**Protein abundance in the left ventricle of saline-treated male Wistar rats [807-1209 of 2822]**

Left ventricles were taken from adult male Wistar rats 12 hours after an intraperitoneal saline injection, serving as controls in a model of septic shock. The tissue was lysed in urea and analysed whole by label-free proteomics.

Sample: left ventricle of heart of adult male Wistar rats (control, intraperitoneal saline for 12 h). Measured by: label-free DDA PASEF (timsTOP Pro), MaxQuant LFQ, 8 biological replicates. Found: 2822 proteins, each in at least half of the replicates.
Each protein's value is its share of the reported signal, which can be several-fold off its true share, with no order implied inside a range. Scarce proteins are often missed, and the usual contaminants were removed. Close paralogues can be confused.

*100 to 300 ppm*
A0A0G2K1N9; ATP-binding cassette sub-family B member 10, mitochondrial (Abcb10); Actin-related protein 2 (Actr2); Adenosine kinase (Adk); Aldo-keto reductase family 1 member A1 (Akr1a1); Annexin A1 (Anxa1); Beta-2-glycoprotein 1 (Apoh); Rho GTPase activating protein 1 (Arhgap1); Outer mitochondrial transmembrane helix translocase (Atad1).
Sodium/potassium-transporting ATPase subunit alpha-2 (Atp1a2); Basal cell adhesion molecule (Bcam); BolA-like protein 3 (Bola3); Calcium/calmodulin-dependent protein kinase type II subunit delta (Camk2d); Cullin-associated NEDD8-dissociated protein 2 (Cand2); Calcium-regulated heat stable protein 1 (Carhsp1); T-complex protein 1 subunit delta (Cct4); Cadherin-13 (Cdh13); Clathrin light chain B (Cltb).
Collagen alpha-1(XV) chain (Col15a1); COP9 signalosome complex subunit 5 (Cops5); 2-methoxy-6-polyprenyl-1,4-benzoquinol methylase, mitochondrial (Coq5); Cysteine and glycine-rich protein 1 (Csrp1); Cathepsin B (Ctsb); Cytochrome b5 (Cyb5a); D3ZS15; Dynactin subunit 1 (Dctn1); N(G),N(G)-dimethylarginine dimethylaminohydrolase 1 (Ddah1).
Ddx3y; Dual specificity protein phosphatase (Dusp3); Cytoplasmic dynein 1 heavy chain 1 (Dync1h1); Eukaryotic translation initiation factor 3 subunit J (Eif3j); Bifunctional epoxide hydrolase 2 (Ephx2); Enhancer of rudimentary homolog (Erh); Phenylalanine--tRNA ligase alpha subunit (Farsa); Fibulin-5 (Fbln5); Fibronectin (Fn1).
Large ribosomal subunit protein mL64 (Gadd45gip1); Glycine cleavage system H protein, mitochondrial (Gcsh); Glyoxalase domain-containing protein 4 (Glod4); Glutaredoxin-3 (Glrx3); GMP reductase 1 (Gmpr); Guanine nucleotide-binding protein subunit gamma (Gng12); Glycerol-3-phosphate dehydrogenase [NAD(+)], cytoplasmic (Gpd1); Glycerol-3-phosphate dehydrogenase (Gpd1l); H1.2 linker histone, cluster member (H1f2).
Hepatocyte growth factor-regulated tyrosine kinase substrate (Hgs); Hexokinase-2 (Hk2); Heterogeneous nuclear ribonucleoprotein C (Hnrnpc); Heterogeneous nuclear ribonucleoprotein D0 (Hnrnpd); Heterogeneous nuclear ribonucleoprotein M (Hnrnpm); (3R)-3-hydroxyacyl-CoA dehydrogenase (Hsd17b8); Heat shock protein beta-3 (Hspb3); Scaffold protein ILK (Ilk); L-2-hydroxyglutarate dehydrogenase, mitochondrial (L2hgdh).
Laminin subunit alpha-4 (Lama4); Lamin-B1 (Lmnb1); Magnesium-dependent phosphatase 1 (Mdp1); Mitofusin-1 (Mfn1); Muscular LMNA-interacting protein (Mlip); Malonyl-CoA decarboxylase, mitochondrial (Mlycd); Major vault protein (Mvp); Myosin heavy chain 14 (Myh14); Unconventional myosin-Ic (Myo1c).
NADH:ubiquinone oxidoreductase subunit V3 (Ndufv3); Nexilin (Nexn); NFU1 iron-sulfur cluster scaffold homolog, mitochondrial (Nfu1); Ribosyldihydronicotinamide dehydrogenase [quinone] (Nqo2); Mimecan (Ogn); RT1 class I histocompatibility antigen, AA alpha chain (P16391); Platelet-activating factor acetylhydrolase IB subunit alpha2 (Pafah1b2); [Pyruvate dehydrogenase (acetyl-transferring)] kinase isozyme 4, mitochondrial (Pdk4); ATP-dependent 6-phosphofructokinase, platelet type (Pfkp).
6-phosphogluconate dehydrogenase, decarboxylating (Pgd); Pleckstrin homology-like domain family B member 1 (Phldb1); Presequence protease, mitochondrial (Pitrm1); DNA-directed RNA polymerases I, II, and III subunit RPABC3 (Polr2h); Popeye domain-containing protein 1 (Popdc1); Protein phosphatase 1 regulatory subunit (Ppp1r12b); Proteasome subunit alpha type-2 (Psma2); Proteasome subunit beta type-2 (Psmb2); Proteasome subunit beta type-5 (Psmb5).
26S proteasome regulatory subunit 4 (Psmc1); 26S proteasome non-ATPase regulatory subunit 1 (Psmd1); Psmd3; Glutamine--tRNA ligase (Qars1); Ras-related protein Rab-14 (Rab14); small monomeric GTPase (Rab5b); Ras-related protein Rap-1b (Rap1b); Myosin regulatory light chain RLC-A (Rlc-a); Aminopeptidase B (Rnpep).
Large ribosomal subunit protein eL20 (Rpl18a); Large ribosomal subunit protein eL19 (Rpl19); Large ribosomal subunit protein eL22 (Rpl22); Large ribosomal subunit protein P2 (Rplp2); Small ribosomal subunit protein uS8 (Rps15a); Small ribosomal subunit protein eS25 (Rps25); Small ribosomal subunit protein eS1 (Rps3a); Small ribosomal subunit protein eS8 (Rps8); Small ribosomal subunit protein uS4 (Rps9).
Reticulon-2 (Rtn2); Sterol carrier protein 2 (Scp2); Septin-7 (Septin7); SERPINE1 mRNA-binding protein 1 (Serbp1); Splicing factor 3A subunit 1 (Sf3a1); SH3 domain-containing kinase-binding protein 1 (Sh3kbp1); NAD-dependent protein deacylase sirtuin-5, mitochondrial (Sirt5); Solute carrier family 2, facilitated glucose transporter member 4 (Slc2a4); Small integral membrane protein 20 (Smim20).
Beta-1-syntrophin (Sntb1); SPARC (Sparc); Striated muscle-specific serine/threonine-protein kinase (Speg); Serine/arginine-rich splicing factor 2 (Srsf2); Heterogeneous nuclear ribonucleoprotein Q (Syncrip); Transgelin (Tagln); Transaldolase (Taldo1); T-complex protein 1 subunit alpha (Tcp1); Mitochondrial import inner membrane translocase subunit Tim23 (Timm23).
Troponin I, slow skeletal muscle (Tnni1); Mitochondrial import receptor subunit TOM20 homolog (Tomm20); Mitochondrial import receptor subunit TOM40 homolog (Tomm40); Tripeptidyl-peptidase 2 (Tpp2); Elongation factor Ts, mitochondrial (Tsfm); Twinfilin actin-binding protein 2 (Twf2); Ubiquitin conjugating enzyme E2 V1 (Ube2v1); UDP-glucose:glycoprotein glucosyltransferase 1 (Uggt1); Xin actin-binding repeat containing 2 (Xirp2).
14-3-3 protein beta/alpha (Ywhab).

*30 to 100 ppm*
RRM domain-containing protein (AABR07048397.1); Iron-sulfur clusters transporter ABCB7, mitochondrial (Abcb7); sn-1-specific diacylglycerol lipase ABHD11 (Abhd11); Acyl-CoA dehydrogenase family, member 10 (Acad10); Short/branched chain specific acyl-CoA dehydrogenase, mitochondrial (Acadsb); Cytosolic acyl coenzyme A thioester hydrolase (Acot7); Acyl-CoA thioesterase 9 (Acot9); Acyl-CoA synthetase family member 3 (Acsf3); Alpha-actinin-1 (Actn1); Alpha-centractin (Actr1a); Beta-centractin (Actr1b); Aminoacylase-1A (Acy1a); Acylphosphatase (Acyp1); Afamin (Afm); Adenosylhomocysteinase (Ahcy); Activator of 90 kDa heat shock protein ATPase homolog 1 (Ahsa1); A-kinase anchor protein 1, mitochondrial (Akap1); 3-alpha-hydroxysteroid dehydrogenase (Akr1c9); Delta-aminolevulinic acid dehydratase (Alad); Protein AMBP (Ambp); Ankyrin 1 (Ank1).
Acidic leucine-rich nuclear phosphoprotein 32 family member B (Anp32b); Annexin A4 (Anxa4); AP-1 complex subunit beta-1 (Ap1b1); Armadillo repeat-containing X-linked protein 3 (Armcx3); Actin-related protein 2/3 complex subunit 2 (Arpc2); Actin-related protein 2/3 complex subunit 3 (Arpc3); Acetylserotonin O-methyltransferase-like (Asmtl); Sodium/potassium-transporting ATPase subunit beta-3 (Atp1b3); Bleomycin hydrolase (Blmh); Biphenyl hydrolase-like (Serine hydrolase) (Bphl); Calumenin (Calu); Cullin-associated NEDD8-dissociated protein 1 (Cand1); Adenylyl cyclase-associated protein 1 (Cap1); Adenylyl cyclase-associated protein 2 (Cap2); Calpain-2 catalytic subunit (Capn2); Calpain small subunit 1 (Capns1); F-actin-capping protein subunit alpha-1 (Capza1); Caveolin-2 (Cav2); Caveolae-associated protein 3 (Cavin3); Chromobox 3 (Cbx3); Coiled-coil domain-containing protein 141 (Ccdc141).
Coiled-coil domain-containing protein 93 (Ccdc93); CD59 glycoprotein (Cd59); Cd99 protein (Cd99); Hsp90 co-chaperone Cdc37 (Cdc37); ATP-dependent Clp protease proteolytic subunit (Clpp); Clusterin (Clu); Citramalyl-CoA lyase, mitochondrial (Clybl); C-x(9)-C motif containing 1 (Cmc1); UMP-CMP kinase (Cmpk1); Calponin-3 (Cnn3); Cytochrome c oxidase assembly factor 3 (Coa3); Collagen alpha-2(I) chain (Col1a2); Coenzyme Q-binding protein COQ10 homolog B, mitochondrial (Coq10a); Coronin-6 (Coro6); Cytochrome c oxidase copper chaperone (Cox17); Copine 3 (Cpne3); Carnitine O-palmitoyltransferase 1, liver isoform (Cpt1a); Catenin beta-1 (Ctnnb1); Catenin delta 1 (Ctnnd1); Src substrate cortactin (Cttn); Cullin-1 (Cul1).
NADH-cytochrome b5 reductase 1 (Cyb5r1); CXXC motif containing zinc binding protein (Czib); D-2-hydroxyglutarate dehydrogenase, mitochondrial (D2hgdh); Aspartate--tRNA ligase, cytoplasmic (Dars1); DAZ-associated protein 1 (Dazap1); DNA damage-binding protein 1 (Ddb1); Dehydrogenase/reductase SDR family member 7C (Dhrs7c); ATP synthase subunit s, mitochondrial (Dmac2l); DnaJ homolog subfamily A member 2 (Dnaja2); DnaJ (Hsp40) homolog, subfamily A, member 4 (Dnaja4); Dermatopontin (Dpt); Desmoglein 2 (Dsg2); Deoxyuridine 5'-triphosphate nucleotidohydrolase (Dut); Eukaryotic translation initiation factor 2 subunit 1 (Eif2s1); Eukaryotic translation initiation factor 3 subunit K (Eif3k); Eukaryotic initiation factor 4A-II (Eif4a2); Eukaryotic translation initiation factor 4E (Eif4e); Gamma-enolase (Eno2); Mammalian ependymin-related protein 1 (Epdr1); Bifunctional glutamate/proline--tRNA ligase (Eprs1); RNA-binding protein EWS (Ewsr1).
Exocyst complex component 6 (Exoc6); Filamin binding LIM protein 1 (Fblim1); Fibroblast growth factor 1 (Fgf1); Fat storage-inducing transmembrane protein 2 (Fitm2); Fry; Fascin (Fscn1); Ras GTPase-activating protein-binding protein 1 (G3bp1); Glucosidase II alpha subunit (Ganab); Glycine--tRNA ligase (Gars1); 1,4-alpha-glucan branching enzyme (Gbe1); Guanine deaminase (Gda); Guanine nucleotide-binding protein G(I)/G(S)/G(T) subunit beta-3 (Gnb3); Glypican-1 (Gpc1); G-protein-signaling modulator 1 (Gpsm1); Phospholipid hydroperoxide glutathione peroxidase (Gpx4); Glutathione S-transferase theta-2 (Gstt2); Histone H1.1 (H1-1); Histone H1.5 (H1-5); Histone H2A.Z (H2az1); Hacd1; Vigilin (Hdlbp).
Heterogeneous nuclear ribonucleoprotein F (Hnrnpf); Heterogeneous nuclear ribonucleoprotein H2 (Hnrnph2); Homer protein homolog 1 (Homer1); Peroxisomal multifunctional enzyme type 2 (Hsd17b4); Heat shock 70 kDa protein 1B (Hspa1b/Hspa1a); Isoamyl acetate-hydrolyzing esterase 1 homolog (Iah1); Ig gamma-2A chain C region (Igg-2a); Importin 5 (Ipo5); Iron-sulfur cluster assembly enzyme ISCU (Iscu); Isochorismatase domain-containing protein 2 (Isoc2); Inter-alpha-trypsin inhibitor heavy chain 4 (Itih4); Kinesin-1 heavy chain (Kif5b); T-kininogen 2 (Kng1l1); Importin subunit beta-1 (Kpnb1); Laminin subunit beta-2 (Lamb2); Lysosome-associated membrane glycoprotein 1 (Lamp1); Glutathione S-transferase LANCL1 (Lancl1); Cytosol aminopeptidase (Lap3); Galectin-5 (Lgals5); Protein ERGIC-53 (Lman1); LIM and cysteine-rich domains protein 1 (Lmcd1).
LOC100362219; LOC100911713; Acyl-protein thioesterase 2 (Lypla2); Microtubule-actin cross-linking factor 1 (Macf1); Microtubule-associated protein RP/EB family member 1 (Mapre1); Matrin-3 (Matr3); Mitochondrial antiviral-signaling protein (Mavs); Mitochondrial fission factor (Mff); Mannose-6-phosphate isomerase (Mpi); Small ribosomal subunit protein uS7m (Mrps7); Myotrophin (Mtpn); Metaxin-1 (Mtx1); Myosin light chain kinase, smooth muscle (Mylk); Myomesin-3 (Myom3); Myopalladin (Mypn); Neutral cholesterol ester hydrolase 1 (Nceh1); Nucleolin (Ncl); Cysteine desulfurase (Nfs1); Nidogen-2 (Nid2); Nodal modulator 1 (Nomo1); NSFL1 cofactor p47 (Nsfl1c).
5'-nucleotidase (Nt5e); Nuclear mitotic apparatus protein 1 (Numa1); Ornithine aminotransferase, mitochondrial (Oat); Obg-like ATPase 1 (Ola1); Ubiquitin thioesterase OTUB1 (Otub1); Oxidoreductase NAD-binding domain-containing protein 1 (Oxnad1); Platelet-activating factor acetylhydrolase IB subunit alpha (Pafah1b1); Bifunctional phosphoribosylaminoimidazole carboxylase/phosphoribosylaminoimidazole succinocarboxamide synthetase (Paics); Palladin (Palld); Palmdelphin (Palmd); Presequence translocase associated motor 16 (Pam16); Parvin, beta (Parvb); Pre-B-cell leukemia transcription factor-interacting protein 1 (Pbxip1); Programmed cell death protein 5 (Pdcd5); PDZ and LIM domain protein 3 (Pdlim3); Pyruvate dehydrogenase phosphatase regulatory subunit, mitochondrial (Pdpr); PPARGC1 and ESRR induced regulator, muscle 1 (Perm1); ATP-dependent 6-phosphofructokinase, liver type (Pfkl); 6-phosphogluconolactonase (Pgls); Glycerol-3-phosphate phosphatase (Pgp); Phytanoyl-CoA dioxygenase, peroxisomal (Phyh).
Plastin-3 (Pls3); Mitochondrial-processing peptidase subunit beta (Pmpcb); Pyridoxine-5'-phosphate oxidase (Pnpo); Polyribonucleotide nucleotidyltransferase 1, mitochondrial (Pnpt1); Polymerase delta-interacting protein 2 (Poldip2); Popeye domain containing 2 (Popdc2); Amine oxidase (Ppox); Serine/threonine-protein phosphatase 2A 55 kDa regulatory subunit B alpha isoform (Ppp2r2a); Serine/threonine-protein phosphatase 2A 56 kDa regulatory subunit (Ppp2r5a); Protein phosphatase 3 catalytic subunit alpha (Ppp3ca); Calcineurin subunit B type 1 (Ppp3r1); Prolargin (Prelp); 5'-AMP-activated protein kinase catalytic subunit alpha-2 (Prkaa2); Proteasome subunit beta type-6 (Psmb6); 26S proteasome regulatory subunit 7 (Psmc2); 26S proteasome regulatory subunit 6B (Psmc4); 26S proteasome regulatory subunit 10B (Psmc6); 26S proteasome non-ATPase regulatory subunit 11 (Psmd11); 26S proteasome non-ATPase regulatory subunit 13 (Psmd13); 26S proteasome non-ATPase regulatory subunit 6 (Psmd6); Proteasome 26S subunit, non-ATPase 7 (Psmd7).
Proteasome activator complex subunit 2 (Psme2); 15-oxoprostaglandin 13-reductase (Ptgr3); Transcriptional activator protein Pur-alpha (Pura); UPF0598 protein C8orf82 homolog (Q642A4); Ras-related protein Rab-10 (Rab10); Rad21; Ras-related protein Ral-B (Ralb); Histone-binding protein RBBP7 (Rbbp7); RNA-binding protein 24 (Rbm24); Uncharacterized protein C6orf136 homolog (RGD1302996); Mitochondrial Rho GTPase (Rhot1); Large ribosomal subunit protein uL16 (Rpl10); Large ribosomal subunit protein eL13 (Rpl13); Large ribosomal subunit protein uL13 (Rpl13a); Large ribosomal subunit protein eL14 (Rpl14); Large ribosomal subunit protein uL22 (Rpl17); Large ribosomal subunit protein uL15 (Rpl27a); Large ribosomal subunit protein uL4 (Rpl4); Large ribosomal subunit protein eL6 (Rpl6); Large ribosomal subunit protein uL6 (Rpl9); Dolichyl-diphosphooligosaccharide--protein glycosyltransferase subunit 1 (Rpn1).
Small ribosomal subunit protein eS27 (Rps27/Rps27l); Ras suppressor protein 1 (Rsu1); Protein S100-A8 (S100a8); Saccharopine dehydrogenase-like oxidoreductase (Sccpdh); Protein SEC13 homolog (Sec13); Septin-11 (Septin11); Septin-2 (Septin2); Serpinb6; Protein SET (Set); Beta-sarcoglycan (Sgcb); Sarcoglycan, delta (Sgcd); Endophilin-B1 (Sh3glb1); Serine hydroxymethyltransferase (Shmt2); S-phase kinase-associated protein 1 (Skp1); Mitochondrial coenzyme A transporter SLC25A42 (Slc25a42); Long-chain fatty acid transport protein 1 (Slc27a1); Band 3 anion transport protein (Slc4a1); Sodium/calcium exchanger 1 (Slc8a1); SRA stem-loop-interacting RNA-binding protein, mitochondrial (Slirp); Small nuclear ribonucleoprotein E (Snrpe); Sorbitol dehydrogenase (Sord).
Sepiapterin reductase (Spr); SPRY domain-containing protein 4 (Spryd4); Spectrin alpha chain, erythrocytic 1 (Spta1); Spectrin beta chain (Sptb); LOC683667 protein (Sri); Signal recognition particle subunit SRP68 (Srp68); Serine/arginine-rich splicing factor 3 (Srsf3); Serine/arginine-rich splicing factor 5 (Srsf5); Hsc70-interacting protein (St13); Serine-threonine kinase receptor-associated protein (Strap); Activated RNA polymerase II transcriptional coactivator p15 (Sub1); Sulfite oxidase, mitochondrial (Suox); ATP-dependent RNA helicase SUPV3L1, mitochondrial (Supv3l1); Surfeit locus protein 1 (Surf1); Sypl1; Tardbp; Tubulin-specific chaperone A (Tbca); Very-long-chain enoyl-CoA reductase (Tecr); Calcineurin B homologous protein 3 (Tesc); Mitochondrial import inner membrane translocase subunit Tim8 B (Timm8b); Transmembrane protein 11, mitochondrial (Tmem11).
Transmembrane protein 126A (Tmem126a); Transmembrane protein 143 (Tmem143); Lamina-associated polypeptide 2, isoform beta (Tmpo); Thioredoxin-related transmembrane protein 4 (Tmx4); Target of myb1 like 2 membrane trafficking protein (Tom1l2); Tropomyosin beta chain (Tpm2); Tubulin polymerization-promoting protein family member 3 (Tppp3); Tripartite motif-containing protein 54 (Trim54); Tubulin alpha-8 chain (Tuba8); Taxilin beta (Txlnb); Thioredoxin domain-containing protein 17 (Txndc17); Thioredoxin-like protein 1 (Txnl1); Ubiquitin-conjugating enzyme E2 D3 (Ube2d3/Ube2d2); Ube2m; Ubiquitin conjugation factor E4 (Ube4b); Nucleolar transcription factor 1 (Ubtf); Ubiquitin carboxyl-terminal hydrolase (Usp5); Valine--tRNA ligase (Vars1); Vacuolar protein sorting-associated protein 29 (Vps29); Vitronectin (Vtn); von Willebrand factor A domain-containing protein 8 (Vwa8).
Tryptophan--tRNA ligase, cytoplasmic (Wars1); Xanthine dehydrogenase/oxidase (Xdh); Xaa-Pro aminopeptidase 1 (Xpnpep1).